XP_017266985.1 40S ribosomal protein S16 in Kryptolebias marmoratus

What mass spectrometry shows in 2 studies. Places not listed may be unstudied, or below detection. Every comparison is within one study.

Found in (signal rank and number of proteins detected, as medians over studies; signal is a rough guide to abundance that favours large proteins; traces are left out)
- liver | rank 200 of 800 (1 study)
- forebrain | rank 440 of 1200 (1 study)
- brain | rank 490 of 810 (1 study)